# Proteins of uninfected adult Rag1-knockout mouse kidney [1-228 of 1827]

Whole kidney from an adult Rag1-knockout mouse free of mouse kidney parvovirus was extracted in RIPA buffer and analysed by label-free LC-MS/MS. Rag1-knockout mice lack mature B and T cells, which makes them susceptible to this parvovirus. This kidney served as the uninfected control for a study of viral proteins made in infected kidneys.

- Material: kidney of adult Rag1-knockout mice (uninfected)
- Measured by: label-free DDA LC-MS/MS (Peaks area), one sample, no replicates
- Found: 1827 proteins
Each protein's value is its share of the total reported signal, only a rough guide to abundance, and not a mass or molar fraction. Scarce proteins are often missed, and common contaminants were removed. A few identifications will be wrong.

| gene | protein | share (%) |
| --- | --- | --- |
| Hba-a1 | Alpha globin 1 | 4.6 |
| Atp5f1b | ATP synthase F(1) complex catalytic subunit beta, mitochondrial | 3.7 |
| Hbb-bs | Beta-globin | 3.2 |
| Atp5f1a | ATP synthase F(1) complex subunit alpha, mitochondrial | 2.5 |
| Aldob | Fructose-bisphosphate aldolase B | 1.6 |
| Atp1a1 | Sodium/potassium-transporting ATPase subunit alpha-1 | 1.6 |
| Actg1 | Actin, cytoplasmic 2 | 1.4 |
| Actb | Actin, cytoplasmic 1 | 1.4 |
| Aco2 | Aconitate hydratase, mitochondrial | 1.3 |
| Ass1 | Argininosuccinate synthase | 1.2 |
| Ehhadh | Peroxisomal bifunctional enzyme | 1.1 |
| Lrp2 | Low-density lipoprotein receptor-related protein 2 | 1.1 |
| Mdh2 | Malate dehydrogenase, mitochondrial | 1 |
| Aadat | Kynurenine/alpha-aminoadipate aminotransferase, mitochondrial | 0.98 |
| Aldh6a1 | Methylmalonate-semialdehyde/malonate-semialdehyde dehydrogenase [acylating], mitochondrial | 0.94 |
| Eno1 | Alpha-enolase | 0.83 |
| Eef1a1 | Elongation factor 1-alpha 1 | 0.82 |
| Cat | Catalase | 0.82 |
| Akr1a1 | Aldo-keto reductase family 1 member A1 | 0.82 |
| Mdh1 | Malate dehydrogenase, cytoplasmic | 0.81 |
| Ldhb | L-lactate dehydrogenase B chain | 0.81 |
| Glud1 | Glutamate dehydrogenase 1, mitochondrial | 0.79 |
| Idh2 | Isocitrate dehydrogenase [NADP], mitochondrial | 0.71 |
| Atp1b1 | Sodium/potassium-transporting ATPase subunit beta-1 | 0.67 |
| Got2 | Aspartate aminotransferase, mitochondrial | 0.67 |
| Fbp1 | Fructose-1,6-bisphosphatase 1 | 0.64 |
| Prdx1 | Peroxiredoxin-1 | 0.62 |
| Cycs | Cytochrome c, somatic | 0.61 |
| Hspd1 | 60 kDa heat shock protein, mitochondrial | 0.61 |
| Pgk1 | Phosphoglycerate kinase 1 | 0.59 |
| Gapdh | Glyceraldehyde-3-phosphate dehydrogenase | 0.57 |
| Gm10358 | Glyceraldehyde-3-phosphate dehydrogenase | 0.57 |
| Pcx | Pyruvate carboxylase | 0.57 |
| Acsm2 | Acyl-coenzyme A synthetase ACSM2, mitochondrial | 0.56 |
| Prdx5 | Peroxiredoxin-5, mitochondrial | 0.56 |
| Acadm | Medium-chain specific acyl-CoA dehydrogenase, mitochondrial | 0.52 |
| Acaa2 | 3-ketoacyl-CoA thiolase, mitochondrial | 0.51 |
| Slc27a2 | Long-chain fatty acid transport protein 2 | 0.51 |
| Pdzk1 | Na(+)/H(+) exchange regulatory cofactor NHE-RF3 | 0.5 |
| Ca2 | Carbonic anhydrase 2 | 0.49 |
| Sdha | Succinate dehydrogenase [ubiquinone] flavoprotein subunit, mitochondrial | 0.49 |
| Hspa8 | Heat shock cognate 71 kDa protein | 0.48 |
| Tkt | Transketolase | 0.46 |
| Aldh2 | Aldehyde dehydrogenase, mitochondrial | 0.45 |
| Idh1 | Isocitrate dehydrogenase [NADP] cytoplasmic | 0.45 |
| Hspa9 | Stress-70 protein, mitochondrial | 0.44 |
| Aldh4a1 | Delta-1-pyrroline-5-carboxylate dehydrogenase, mitochondrial | 0.43 |
| Uqcrc1 | Cytochrome b-c1 complex subunit 1, mitochondrial | 0.42 |
| Acadl | Long-chain-specific acyl-CoA dehydrogenase mitochondrial | 0.42 |
| Cdh16 | Cadherin-16 | 0.41 |
| Tpi1 | Triosephosphate isomerase | 0.4 |
| Uqcrc2 | Cytochrome b-c1 complex subunit 2, mitochondrial | 0.39 |
| Oxct1 | Succinyl-CoA:3-ketoacid coenzyme A transferase 1, mitochondrial | 0.38 |
| Aldh1l1 | Cytosolic 10-formyltetrahydrofolate dehydrogenase | 0.38 |
| Hadha | Trifunctional enzyme subunit alpha, mitochondrial | 0.38 |
| Vil1 | Villin-1 | 0.38 |
| Cbr1 | Carbonyl reductase [NADPH] 1 | 0.38 |
| Atp5pb | ATP synthase peripheral stalk subunit b, mitochondrial | 0.37 |
| Anpep | Aminopeptidase N | 0.37 |
| Mtco2 | Cytochrome c oxidase subunit 2 | 0.37 |
| Etfb | Electron transfer flavoprotein subunit beta | 0.36 |
| Myh9 | Myosin-9 | 0.36 |
| Hadh | Hydroxyacyl-coenzyme A dehydrogenase, mitochondrial | 0.35 |
| Calr | Calreticulin | 0.34 |
| Sptbn1 | Spectrin beta chain, non-erythrocytic 1 | 0.34 |
| Alb | Albumin | 0.31 |
| Cs | Citrate synthase, mitochondrial | 0.31 |
| Ivd | Isovaleryl-CoA dehydrogenase, mitochondrial | 0.31 |
| Gatm | Glycine amidinotransferase, mitochondrial | 0.31 |
| Atp6v1a | V-type proton ATPase catalytic subunit A | 0.3 |
| Selenbp1 | Methanethiol oxidase | 0.3 |
| Atp5po | ATP synthase peripheral stalk subunit OSCP, mitochondrial | 0.3 |
| Slc25a3 | Solute carrier family 25 member 3 | 0.3 |
| Etfa | Electron transfer flavoprotein subunit alpha, mitochondrial | 0.3 |
| Mep1a | Meprin A subunit alpha | 0.3 |
| Cyc1 | Cytochrome c1, heme protein, mitochondrial | 0.29 |
| Pdia3 | Protein disulfide-isomerase A3 | 0.29 |
| Ogdh | 2-oxoglutarate dehydrogenase complex component E1 | 0.29 |
| Aldoa | Fructose-bisphosphate aldolase A | 0.28 |
| Slc25a5 | ADP/ATP translocase 2 | 0.28 |
| Hspa5 | Endoplasmic reticulum chaperone BiP | 0.26 |
| Gpi | Glucose-6-phosphate isomerase | 0.26 |
| P4hb | Protein disulfide-isomerase | 0.26 |
| Sardh | Sarcosine dehydrogenase, mitochondrial | 0.25 |
| Dld | Dihydrolipoyl dehydrogenase, mitochondrial | 0.25 |
| Glyat | Glycine N-acyltransferase | 0.25 |
| Hadhb | Trifunctional enzyme subunit beta, mitochondrial | 0.25 |
| Sord | Sorbitol dehydrogenase | 0.25 |
| Hsp90ab1 | Heat shock protein HSP 90-beta | 0.24 |
| Cryz | Quinone oxidoreductase | 0.24 |
| Vdac1 | Non-selective voltage-gated ion channel VDAC1 | 0.24 |
| Acat1 | Acetyl-CoA acetyltransferase, mitochondrial | 0.24 |
| Acsl1 | Long-chain-fatty-acid--CoA ligase 1 | 0.24 |
| Cltc | Clathrin heavy chain 1 | 0.23 |
| Gsta4 | Glutathione S-transferase A4 | 0.23 |
| Gstm1 | Glutathione S-transferase Mu 1 | 0.23 |
| Ndufs1 | NADH-ubiquinone oxidoreductase 75 kDa subunit, mitochondrial | 0.23 |
| Fh | Fumarate hydratase, mitochondrial | 0.23 |
| Pkm | Pyruvate kinase PKM | 0.22 |
| Keg1 | Glycine N-acyltransferase-like protein Keg1 | 0.22 |
| Dlst | Dihydrolipoyllysine-residue succinyltransferase component of 2-oxoglutarate dehydrogenase complex, mitochondrial | 0.22 |
| Acads | Short-chain specific acyl-CoA dehydrogenase, mitochondrial | 0.22 |
| Gpx1 | Glutathione peroxidase 1 | 0.22 |
| Atp5pd | ATP synthase peripheral stalk subunit d, mitochondrial | 0.22 |
| Suclg1 | Succinate--CoA ligase [ADP/GDP-forming] subunit alpha, mitochondrial | 0.21 |
| Hmgb1 | High mobility group protein B1 | 0.2 |
| Papss2 | Bifunctional 3'-phosphoadenosine 5'-phosphosulfate synthase 2 | 0.2 |
| Eef2 | Elongation factor 2 | 0.2 |
| Lap3 | Cytosol aminopeptidase | 0.2 |
| Acadvl | Very long-chain specific acyl-CoA dehydrogenase, mitochondrial | 0.2 |
| Sult1d1 | Sulfotransferase 1 family member D1 | 0.2 |
| Sdhb | Succinate dehydrogenase [ubiquinone] iron-sulfur subunit, mitochondrial | 0.2 |
| Mogs | Mannosyl-oligosaccharide glucosidase | 0.19 |
| Bphl | Serine hydrolase BPHL | 0.19 |
| Atp5c1 | ATP synthase subunit gamma | 0.19 |
| Atp5f1c | ATP synthase F(1) complex subunit gamma, mitochondrial | 0.19 |
| Decr1 | 2,4-dienoyl-CoA reductase [(3E)-enoyl-CoA-producing], mitochondrial | 0.19 |
| Suclg2 | Succinate--CoA ligase [GDP-forming] subunit beta, mitochondrial | 0.19 |
| Tufm | Elongation factor Tu, mitochondrial | 0.19 |
| Pdha1 | Pyruvate dehydrogenase E1 component subunit alpha, somatic form, mitochondrial | 0.19 |
| Ldha | L-lactate dehydrogenase A chain | 0.18 |
| Pzp | Pregnancy zone protein | 0.18 |
| Ahcy | Adenosylhomocysteinase | 0.18 |
| Anxa5 | Annexin A5 | 0.18 |
| Pck1 | Phosphoenolpyruvate carboxykinase, cytosolic [GTP] | 0.18 |
| Hsp90b1 | Endoplasmin | 0.18 |
| Pcca | Propionyl-CoA carboxylase alpha chain, mitochondrial | 0.18 |
| Aass | Alpha-aminoadipic semialdehyde synthase, mitochondrial | 0.18 |
| Ezr | Ezrin | 0.17 |
| Aco1 | Cytoplasmic aconitate hydratase | 0.17 |
| Aldh9a1 | 4-trimethylaminobutyraldehyde dehydrogenase | 0.17 |
| Akr1c21 | Aldo-keto reductase family 1 member C21 | 0.16 |
| Hnrnpa2b1 | Heterogeneous nuclear ribonucleoproteins A2/B1 | 0.16 |
| Prdx6 | Peroxiredoxin-6 | 0.16 |
| Vcp | Transitional endoplasmic reticulum ATPase | 0.16 |
| Gatd3 | Glutamine amidotransferase-like class 1 domain-containing protein 3, mitochondrial | 0.16 |
| Pdhb | Pyruvate dehydrogenase E1 component subunit beta, mitochondrial | 0.15 |
| Rida | 2-iminobutanoate/2-iminopropanoate deaminase | 0.15 |
| Actn4 | Alpha-actinin-4 | 0.15 |
| Cndp2 | Cytosolic non-specific dipeptidase | 0.15 |
| Idh3a | Isocitrate dehydrogenase [NAD] subunit alpha, mitochondrial | 0.15 |
| Chdh | Choline dehydrogenase, mitochondrial | 0.15 |
| Cox4i1 | Cytochrome c oxidase subunit 4 isoform 1, mitochondrial | 0.15 |
| Mthfd1 | C-1-tetrahydrofolate synthase, cytoplasmic | 0.14 |
| Vcl | Vinculin | 0.14 |
| Ndufv1 | NADH dehydrogenase [ubiquinone] flavoprotein 1 mitochondrial | 0.14 |
| Hao2 | 2-Hydroxyacid oxidase 2 | 0.14 |
| Acsm1 | Acyl-coenzyme A synthetase ACSM1, mitochondrial | 0.14 |
| Uqcrfs1 | Cytochrome b-c1 complex subunit Rieske, mitochondrial | 0.13 |
| Oat | Ornithine aminotransferase, mitochondrial | 0.13 |
| Aldh7a1 | Alpha-aminoadipic semialdehyde dehydrogenase | 0.13 |
| Flnb | Filamin-B | 0.13 |
| Hsd17b4 | Peroxisomal multifunctional enzyme type 2 | 0.13 |
| Acss1 | Acetyl-coenzyme A synthetase 2-like, mitochondrial | 0.13 |
| H4c1 | Histone H4 | 0.13 |
| H2bc18 | Histone H2B type 2-B | 0.13 |
| H2bc14 | Histone H2B type 1-M | 0.13 |
| Akr1b1 | Aldo-keto reductase family 1 member B1 | 0.13 |
| H2bc9 | Histone H2B type 1-H | 0.13 |
| Hist1h2bp | Histone H2B type 1-P | 0.13 |
| H2bc3 | Histone H2B type 1-B | 0.13 |
| H2bc7 | Histone H2B type 1-F/J/L | 0.13 |
| H2bc4 | Histone H2B type 1-C/E/G | 0.13 |
| Hist1h2bq | Histone H2B | 0.13 |
| H2bc12 | Histone H2B type 1-K | 0.13 |
| Tubb4b | Tubulin beta-4B chain | 0.13 |
| Esd | S-formylglutathione hydrolase | 0.12 |
| Ndrg1 | Protein NDRG1 | 0.12 |
| Acy3 | N-acyl-aromatic-L-amino acid amidohydrolase (carboxylate-forming) | 0.12 |
| Aifm1 | Apoptosis-inducing factor 1, mitochondrial | 0.12 |
| Echs1 | Enoyl-CoA hydratase, mitochondrial | 0.12 |
| Etfdh | Electron transfer flavoprotein-ubiquinone oxidoreductase, mitochondrial | 0.12 |
| Gm20390 | Nucleoside diphosphate kinase | 0.12 |
| Scp2 | Sterol carrier protein 2 | 0.12 |
| Gsto1 | Glutathione S-transferase omega-1 | 0.12 |
| Cox6a1 | Cytochrome c oxidase subunit 6A1, mitochondrial | 0.12 |
| Immt | MICOS complex subunit Mic60 | 0.11 |
| Msn | Moesin | 0.11 |
| Uqcrq | Cytochrome b-c1 complex subunit 8 | 0.11 |
| Dbt | Lipoamide acyltransferase component of branched-chain alpha-keto acid dehydrogenase complex, mitochondrial | 0.11 |
| Fah | Fumarylacetoacetase | 0.11 |
| Hsp90aa1 | Heat shock protein HSP 90-alpha | 0.11 |
| Ppia | Peptidyl-prolyl cis-trans isomerase A | 0.11 |
| Hgd | Homogentisate 1,2-dioxygenase | 0.11 |
| Gstp1 | Glutathione S-transferase P 1 | 0.11 |
| Eci1 | Enoyl-CoA delta isomerase 1, mitochondrial | 0.11 |
| Mep1b | Meprin A subunit beta | 0.11 |
| Nudt19 | Acyl-coenzyme A diphosphatase NUDT19 | 0.1 |
| Cisd1 | CDGSH iron-sulfur domain-containing protein 1 | 0.1 |
| Pah | Phenylalanine-4-hydroxylase | 0.1 |
| Ggt1 | Glutathione hydrolase 1 proenzyme | 0.1 |
| Hk1 | Hexokinase 1 isoform CRA_f | 0.1 |
| Mccc1 | Methylcrotonoyl-CoA carboxylase subunit alpha, mitochondrial | 0.1 |
| Mccc2 | Methylcrotonoyl-CoA carboxylase beta chain, mitochondrial | 0.1 |
| Cryl1 | Lambda-crystallin homolog | 0.1 |
| Bdh1 | D-beta-hydroxybutyrate dehydrogenase, mitochondrial | 0.1 |
| Pccb | Propionyl-CoA carboxylase beta chain, mitochondrial | 0.1 |
| Hibadh | 3-hydroxyisobutyrate dehydrogenase, mitochondrial | 0.1 |
| Gm11273 | Cytochrome c oxidase subunit 5B mitochondrial | 0.1 |
| Cox5b | Cytochrome c oxidase subunit 5B, mitochondrial | 0.1 |
| Ppa2 | Inorganic pyrophosphatase 2, mitochondrial | 0.1 |
| Tkfc | Triokinase/FMN cyclase | 0.099 |
| Asl | Argininosuccinate lyase | 0.098 |
| Cth | Cystathionine gamma-lyase | 0.096 |
| Abat | 4-aminobutyrate aminotransferase, mitochondrial | 0.096 |
| Atp6v1e1 | V-type proton ATPase subunit E 1 | 0.096 |
| Tln1 | Talin-1 | 0.095 |
| Ldhd | Probable D-lactate dehydrogenase, mitochondrial | 0.095 |
| Khk | Ketohexokinase | 0.093 |
| Cpt2 | Carnitine O-palmitoyltransferase 2, mitochondrial | 0.092 |
| C3 | Complement C3 | 0.092 |
| Ces1d | Carboxylesterase 1D | 0.092 |
| Gpd1 | Glycerol-3-phosphate dehydrogenase [NAD(+)], cytoplasmic | 0.092 |
| Idh3b | Isocitrate dehydrogenase | 0.091 |
| Akr7a2 | Aflatoxin B1 aldehyde reductase member 2 | 0.09 |
| Prdx3 | Thioredoxin-dependent peroxide reductase, mitochondrial | 0.09 |
| Dhrs4 | Dehydrogenase/reductase SDR family member 4 | 0.089 |
| Ywhaz | 14-3-3 protein zeta/delta | 0.089 |
| Hnrnpa3 | Heterogeneous nuclear ribonucleoprotein A3 | 0.088 |
| Arhgdia | Rho GDP-dissociation inhibitor 1 | 0.087 |
| Fabp4 | Fatty acid-binding protein, adipocyte | 0.087 |
| Abhd14b | Protein ABHD14B | 0.086 |
| Pter | N-acetyltaurine hydrolase | 0.085 |
| Ndufs2 | NADH dehydrogenase [ubiquinone] iron-sulfur protein 2, mitochondrial | 0.085 |
| Prdx2 | Peroxiredoxin-2 | 0.085 |
| Canx | Calnexin | 0.085 |
| Park7 | Parkinson disease protein 7 homolog | 0.085 |
| Ndufa9 | NADH dehydrogenase [ubiquinone] 1 alpha subcomplex subunit 9 mitochondrial | 0.084 |

Proximal tubule proteins are prominent, including the endocytic receptor megalin (Lrp2), aldolase B, fructose-1,6-bisphosphatase, Pdzk1 and Slc27a2, alongside the kidney-specific cadherin Cdh16. Mitochondrial energy and fatty acid oxidation enzymes are abundant, consistent with the high oxidative demand of tubular epithelium. Alpha and beta globin rank near the top because the tissue retains blood.